Synechocystis sp. PCC 6803 suspension culture: day 14 versus day 1 (rows 1–257 of 1031)

The model cyanobacterium Synechocystis sp. PCC 6803 was harvested, resuspended in fresh BG-11 medium and grown as a liquid suspension at 30 °C under continuous light with 3% CO2. Cells were sampled after 1 and 14 days. Under these conditions suspension cultures gradually decline and lose much of their photosynthetic activity by three weeks.

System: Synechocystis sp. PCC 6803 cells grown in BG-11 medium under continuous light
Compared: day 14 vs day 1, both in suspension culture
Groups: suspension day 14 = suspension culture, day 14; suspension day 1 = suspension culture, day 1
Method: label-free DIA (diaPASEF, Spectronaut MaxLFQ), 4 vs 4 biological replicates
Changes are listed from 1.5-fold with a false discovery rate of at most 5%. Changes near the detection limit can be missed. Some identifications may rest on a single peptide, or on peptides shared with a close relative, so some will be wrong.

Of 2992 proteins compared, 493 were higher and 538 lower in “suspension day 14” than in “suspension day 1”.

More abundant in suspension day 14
Symbol	Accession	Protein	Fold
cysW	P74547	Sulfate transport system permease protein CysW	120-fold
cysT	Q01895	Sulfate transport system permease protein CysT	110-fold
slr1704	P73207	Slr1704 protein	68-fold
cysA	P74548	Sulfate/thiosulfate import ATP-binding protein CysA	64-fold
sbpA	Q01903	Sulfate-binding protein	56-fold
kdpC	P73869	Potassium-transporting ATPase KdpC subunit	50-fold
kdpB	P73867	Potassium-transporting ATPase ATP-binding subunit	48-fold
ssr2439	Q01904	Uncharacterized protein ssr2439	47-fold
kdpA	P73866	Potassium-transporting ATPase potassium-binding subunit	42-fold
pstB1	Q55196	Phosphate import ATP-binding protein PstB 1	32-fold
phaP	P73545	Phasin PhaP	30-fold
kdpD	P73870	Putative sensor protein KdpD	30-fold
pstA	Q55197	Phosphate transport system permease protein PstA	30-fold
sphX	Q55200	Protein SphX	22-fold
slr5088	Q6ZEP2	Slr5088 protein	22-fold
slr5087	Q6ZEP3	Slr5087 protein	20-fold
pstC	Q55198	Phosphate transport system permease protein	20-fold
pstB2	Q55195	Phosphate import ATP-binding protein PstB 2	19-fold
sll5036	Q6ZEU4	Sulfide-quinone reductase	17-fold
pstB3	P73788	Phosphate import ATP-binding protein PstB 3	15-fold
icsA	P73401	LPS glycosyltransferase IcsA	14-fold
slr1918	P73116	Slr1918 protein	14-fold
slr0957	P74329	Slr0957 protein	12-fold
slr0753	P74635	Uncharacterized transporter slr0753	11-fold
ssl2920	P72995	Ssl2920 protein	11-fold
sll1723	P73402	Sll1723 protein	9.9-fold
cysR	Q55854	Regulatory protein CysR homolog	8.9-fold
sll1552	P74651	Sll1552 protein	8.8-fold
slr0581	Q55408	Slr0581 protein	8.6-fold
slr0292	P74414	Slr0292 protein	8.4-fold
slr0967	P72857	Slr0967 protein	8.1-fold
pstS	Q55199	Phosphate-binding protein	7.6-fold
slr1544	P73430	Slr1544 protein	7-fold
hsp17	P72977	16.6 kDa small heat shock protein, molecular chaperon	6.9-fold
lspA	P73540	Lipoprotein signal peptidase	6.8-fold
slr1258	P73798	Slr1258 protein	6.8-fold
sll1725	P73400	ABC transporter	6.8-fold
sll6053	Q6YRV1	Sll6053 protein	5.5-fold
psaK1	P72712	Photosystem I reaction center subunit PsaK 1	5.4-fold
ssr2422	P73517	Thylakoid membrane protein ssr2422	5.1-fold
sll0540	Q55410	Sll0540 protein	4.9-fold
sll6055	Q6YRU9	Sll6055 protein	4.9-fold
sll6054	Q6YRV0	Sll6054 protein	4.9-fold
atpE	P27182	ATP synthase subunit c	4.7-fold
petJ	P46445	Cytochrome c6	4.6-fold
ppk	Q55898	Polyphosphate kinase	4.6-fold
hliC	P73563	High light-inducible protein HliC	4.4-fold
slr1119	P72634	Slr1119 protein	4.4-fold
sll1251	P74084	Sll1251 protein	4.4-fold
slr1608	P73001	Uncharacterized protein slr1608	4.4-fold
slr1114	P72627	Slr1114 protein	4.2-fold
sll1590	P73865	histidine kinase	4.1-fold
rpoE	P73744	RNA polymerase sigma-E factor	4.1-fold
sll1982	P73916	Transposase	4-fold
sll2015	P73663	Sll2015 protein	4-fold
slr1300	P72835	Uncharacterized protein slr1300	3.9-fold
slr1747	P73738	Slr1747 protein	3.8-fold
sll1592	P73864	NarL subfamily	3.8-fold
pta	P73662	Phosphate acetyltransferase	3.7-fold
slr1522	P73966	Transposase	3.7-fold
slr0885	P73570	Slr0885 protein	3.7-fold
sll5086	Q6ZEP4	GntR family transcriptional regulatory protein	3.6-fold
slr1752	P73459	Slr1752 protein	3.6-fold
slr1444	P73516	Slr1444 protein	3.6-fold
slr1113	P72626	ABC transporter	3.6-fold
sll0471	Q55846	Sll0471 protein	3.6-fold
sll0740	Q55992	Sll0740 protein	3.6-fold
thrC	P73711	Threonine synthase	3.5-fold
sll1752	P73054	Sll1752 protein	3.5-fold
slr0915	Q57253	Endonuclease	3.4-fold
rpoD	Q55525	RNA polymerase sigma factor	3.4-fold
slr0607	P74754	Slr0607 protein	3.3-fold
slr1583	P74621	Slr1583 protein	3.3-fold
slr1115	P72628	Slr1115 protein	3.3-fold
sll1511	P72981	Sll1511 protein	3.3-fold
sll7047	Q6ZEF1	Sll7047 protein	3.2-fold
ssr1765	P72913	UPF0150 protein ssr1765	3.1-fold
sll1938	P73083	Sll1938 protein	3.1-fold
slr1612	P72890	Slr1612 protein	3.1-fold
sll1388	P74148	Universal stress protein Sll1388	3.1-fold
slr1812	P73697	Slr1812 protein	3.1-fold
slr1805	P73687	histidine kinase	3.1-fold
slr1344	P74083	Slr1344 protein	3.1-fold
sll5084	Q6ZEP6	Sll5084 protein	3-fold
sll0553	Q55390	Sll0553 protein	3-fold
slr1083	P72920	Slr1083 protein	3-fold
slr0976	P72879	Slr0976 protein	3-fold
petC1	P74714	Cytochrome b6-f complex iron-sulfur subunit 1	3-fold
slr0890	P73579	Slr0890 protein	2.9-fold
sll0205	Q55691	Sll0205 protein	2.9-fold
ssl0312	P74785	Ssl0312 protein	2.9-fold
sll0157	Q55571	Sll0157 protein	2.9-fold
slr1562	P74593	Probable glutaredoxin slr1562	2.9-fold
ssr3465	P73082	Ssr3465 protein	2.9-fold
ssr7084	Q6ZEB4	Uncharacterized protein	2.8-fold
nucH	P72938	Extracellular nuclease	2.8-fold
slr0992	P74516	Putative tRNA (cytidine(34)-2'-O)-methyltransferase	2.8-fold
slr1902	P73330	Transposase	2.8-fold
sll0488	Q55817	Sll0488 protein	2.8-fold
slr0897	Q55365	Endoglucanase	2.7-fold
slr0771	Q55606	Slr0771 protein	2.7-fold
slr5118	Q6ZEL2	Slr5118 protein	2.7-fold
slr0184	Q55573	Slr0184 protein	2.7-fold
sll0528	Q55518	Putative zinc metalloprotease sll0528	2.7-fold
slr1095	P72739	Slr1095 protein	2.7-fold
pyrR	Q55758	Bifunctional protein PyrR	2.7-fold
sll1541	P74334	Apocarotenoid-15,15'-oxygenase	2.7-fold
sll1515	P72975	Sll1515 protein	2.6-fold
sll1355	P73513	Sll1355 protein	2.6-fold
slr5119	Q6ZEL1	Slr5119 protein	2.6-fold
sll1825	P73288	Aklaviketone reductase	2.6-fold
slr1327	P74010	Slr1327 protein	2.6-fold
slr1236	P73483	Slr1236 protein	2.6-fold
sll0572	P74734	Sll0572 protein	2.6-fold
ssr1562	P74780	Ssr1562 protein	2.6-fold
slr8036	Q6ZE56	Slr8036 protein	2.6-fold
sll1374	P74168	Uncharacterized symporter sll1374	2.6-fold
sll1080	P73267	Sll1080 protein	2.6-fold
ziaA	P73273	Zinc exporter	2.5-fold
ssr1114	P74580	Ssr1114 protein	2.5-fold
slr1809	P73692	Slr1809 protein	2.5-fold
ssl0832	P74691	Ssl0832 protein	2.5-fold
sll0829	Q55423	Uncharacterized methyltransferase sll0829	2.5-fold
slr1079	P72916	Slr1079 protein	2.5-fold

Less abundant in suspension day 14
Symbol	Accession	Protein name	Fold
sll1404	P72604	Putative biopolymer transport protein ExbB-like 3	88-fold
sll1549	P74656	Sll1549 protein	81-fold
isiA	Q55274	Iron stress-induced chlorophyll-binding protein	77-fold
ssr2333	P73181	Ssr2333 protein	47-fold
slr1485	P72606	Slr1485 protein	39-fold
slr0909	Q55375	Slr0909 protein	35-fold
slr1484	P72605	Slr1484 protein	32-fold
chlB	Q55607	Light-independent protochlorophyllide reductase subunit B	21-fold
cmpC	Q55462	Bicarbonate transport ATP-binding protein CmpC	21-fold
chlN	P28372	Light-independent protochlorophyllide reductase subunit N	19-fold
cmpD	Q55463	Bicarbonate transport ATP-binding protein CmpD	18-fold
slr1634	P74350	Slr1634 protein	16-fold
slr0907	Q55374	Slr0907 protein	15-fold
desC	Q55406	sn-1 stearoyl-lipid 9-desaturase	14-fold
sll1084	P73260	Sll1084 protein	13-fold
slr0121	Q55897	Slr0121 protein	13-fold
sll1878	P74127	ABC transporter	13-fold
slr1436	P73502	Slr1436 protein	13-fold
slr1507	P73947	Slr1507 protein	13-fold
desA	P20388	sn-1 oleoyl-lipid 12-desaturase	12-fold
sll1764	P73641	Sll1764 protein	12-fold
slr1431	P74540	Slr1431 protein	12-fold
desD	Q08871	sn-1 linoleoyl-lipid 6-desaturase	12-fold
feoB	P73182	Fe(2+) transporter FeoB	12-fold
sll1378	P74164	Sll1378 protein	12-fold
slr6042	Q6YRW2	Slr6042 protein	11-fold
lytR	P74136	Membrane bound protein LytR	11-fold
fecE	P72592	Iron(III) dicitrate transport system permease protein FecE	11-fold
bioB	P73538	Biotin synthase	11-fold
chlL	P28373	Light-independent protochlorophyllide reductase iron-sulfur ATP-binding protein	10-fold
slr5111	Q6ZEL9	Uncharacterized protein	10-fold
pbsA1	P72849	Heme oxygenase 1	10-fold
sll0478	Q55833	Sll0478 protein	10-fold
ssr1041	P74801	Ssr1041 protein	10-fold
sll0382	Q55743	Sll0382 protein	9.5-fold
slr1187	P74716	Slr1187 protein	9.5-fold
murI	P73737	Glutamate racemase	8.9-fold
sll0183	Q55773	Sll0183 protein	8.3-fold
slr5126	Q6ZEK4	Uncharacterized protein	7.9-fold
mltA	Q55666	peptidoglycan lytic exotransglycosylase	7.9-fold
slr1576	P74609	Slr1576 protein	7.8-fold
petF	P73388	Ferredoxin	7.6-fold
cmpA	Q55460	Bicarbonate-binding protein CmpA	7.6-fold
slr1488	P72607	ABC transporter	7.6-fold
amiC	P74390	Negative aliphatic amidase regulator	7.5-fold
miaB	P73127	tRNA-2-methylthio-N(6)-dimethylallyladenosine synthase	7.5-fold
sll1369	P74173	Sll1369 protein	7.4-fold
slr1815	P73700	Slr1815 protein	7.3-fold
slr0651	P74560	Slr0651 protein	6.7-fold
slr6050	Q6YRV4	site-specific DNA-methyltransferase (adenine-specific)	6.7-fold
acsF1	P72584	Magnesium-protoporphyrin IX monomethyl ester [oxidative] cyclase 1	6.5-fold
sll1344	P74526	Sll1344 protein	6.5-fold
slr1966	P74105	Slr1966 protein	6.4-fold
slr0797	Q59997	Cation-transporting ATPase E1-E2 ATPase	6.4-fold
chlP	Q55087	Geranylgeranyl diphosphate reductase	6.3-fold
sll0477	Q55834	Putative biopolymer transport protein ExbB-like 1	6.2-fold
futA1	P72827	Iron uptake protein A1	6-fold
slr0521	Q55844	Slr0521 protein	6-fold
sll7070	Q6ZEC8	Holin	6-fold
ssr1256	P74639	Ssr1256 protein	5.8-fold
sll1863	P74485	Sll1863 protein	5.8-fold
sll0611	Q55713	Sll0611 protein	5.8-fold
slr0514	Q55836	Slr0514 protein	5.7-fold
slr1493	P72612	Slr1493 protein	5.7-fold
sll0662	Q55980	Ferredoxin	5.6-fold
sll0555	P53581	Methionine aminopeptidase C	5.6-fold
isiB	P27319	Flavodoxin	5.6-fold
slr1494	P72613	ABC transporter	5.6-fold
ssl1263	P74809	Ssl1263 protein	5.5-fold
lipA2	P73572	Lipoyl synthase 2	5.5-fold
sll5026	Q6ZEV4	Sll5026 protein	5.4-fold
sll1203	P72597	Sll1203 protein	5.4-fold
hitB	Q55534	Iron utilization protein	5.4-fold
sll1765	P73640	Sll1765 protein	5.4-fold
slr1930	P74482	Slr1930 protein	5.4-fold
slr1736	P73726	Homogentisate phytyltransferase	5.4-fold
sll0252	P73876	Sll0252 protein	5.3-fold
slr1638	P74354	Slr1638 protein	5.3-fold
hslO	P73910	33 kDa chaperonin	5.2-fold
nadA	P74578	Quinolinate synthase	5.2-fold
slr0269	P73888	Uncharacterized protein slr0269	5.2-fold
slr1512	P73953	Slr1512 protein	5.2-fold
slr0294	P74417	Slr0294 protein	5.1-fold
futA2	Q55835	Iron uptake protein A2	5.1-fold
alr	P54918	Alanine racemase	5-fold
slr2119	P73986	Slr2119 protein	5-fold
ycf35	Q55981	Ycf35	5-fold
slr0786	P53580	Methionine aminopeptidase B	4.9-fold
slr1288	P74203	Slr1288 protein	4.9-fold
sll0777	Q55957	Sll0777 protein	4.9-fold
sll0513	Q55474	Sll0513 protein	4.9-fold
sll1131	P73486	Sll1131 protein	4.9-fold
sll1507	P72989	Sll1507 protein	4.8-fold
sll1862	P74486	Sll1862 protein	4.7-fold
nrdA	P74240	Ribonucleoside-diphosphate reductase subunit alpha	4.7-fold
slr0937	P74302	Slr0937 protein	4.7-fold
sll5033	Q6ZEU7	Sll5033 protein	4.7-fold
slr1923	P74473	Slr1923 protein	4.7-fold
slr0285	P74407	Slr0285 protein	4.6-fold
slr2115	P73982	Slr2115 protein	4.5-fold
slr0789	Q55930	Slr0789 protein	4.5-fold
frp	P74103	Fluorescence recovery protein	4.4-fold
ssl1792	P72860	Ssl1792 protein	4.3-fold
fhuA	P72602	Ferrichrome-iron receptor	4.3-fold
cdsA	P73548	Phosphatidate cytidylyltransferase	4.3-fold
slr6043	Q6YRW1	Slr6043 protein	4.3-fold
rfbP	P74347	Galactosyl-1-phosphate transferase	4.2-fold
slr0442	P74375	Slr0442 protein	4.2-fold
sll0664	Q55977	Sll0664 protein	4.2-fold
sll1160	P73775	Sll1160 protein	4.2-fold
ctpB	P75023	Carboxyl-terminal-processing protease	4.1-fold
ndhD3	P73394	NADH dehydrogenase subunit 4	4.1-fold
sll0371	Q55755	Sll0371 protein	4.1-fold
slr6107	Q6YRP7	Slr6107 protein	4-fold
slr0061	Q55152	Slr0061 protein	4-fold
slr1644	P74366	Slr1644 protein	4-fold
mbpA	P73682	Site-specific DNA-methyltransferase (adenine-specific)	3.9-fold
rsmB	P72943	Probable ribosomal RNA small subunit methyltransferase B	3.9-fold
gdmH	P73270	Guanidine hydrolase	3.9-fold
moaA	Q55369	GTP 3',8-cyclase	3.8-fold
sll7029	Q6ZEG9	Sll7029 protein	3.8-fold
kpsM	P73974	Polysialic acid transport protein KpsM	3.8-fold
pchR	P72595	Regulatory protein PchR	3.8-fold
sll0564	P74743	Sll0564 protein	3.8-fold
slr0304	Q55908	Slr0304 protein	3.7-fold

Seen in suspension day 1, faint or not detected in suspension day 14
Symbol	Accession	Name	Replicates detected
sll1405	P72603	Sll1405 protein	4/4
slr0022	Q55439	Slr0022 protein	4/4
sll0543	Q55401	Sll0543 protein	4/4
slr0888	P73576	Slr0888 protein	4/4
sll0177	Q55553	Sll0177 protein	4/4
sll5132	Q6ZEJ8	Sll5132 protein	4/4
slr1214	P73365	PatA subfamily	4/4
spkA	Q9FAB3	Serine/threonine-protein kinase A	4/4

Transport systems for sulfate (CysA, CysT, CysW, SbpA), potassium (Kdp) and phosphate (Pst proteins, SphX) rise many-fold by day 14, together with the phasin PhaP that coats polyhydroxybutyrate granules, a pattern typical of nutrient-depleted cyanobacteria. Iron-stress proteins fall sharply over the same period, including the chlorophyll-binding protein IsiA and the iron transporters FeoB and FecE. The fatty acid desaturases DesA, DesC and DesD also fall.